**prelp, Proline/arginine-rich end leucine-rich repeat protein, Danio rerio [F1QY29]**

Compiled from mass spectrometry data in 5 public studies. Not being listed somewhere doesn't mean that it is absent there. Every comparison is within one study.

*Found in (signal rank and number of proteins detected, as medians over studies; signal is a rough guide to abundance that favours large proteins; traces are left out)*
  eye	#630 of 1700 (2 studies, 290 to 970)
  larval trunk	#2000 of 6800 (1 study)
  larva	#3000 of 6000 (1 study)
  atrium	#3200 of 5300 (1 study)
  ventricle	#3200 of 5000 (1 study)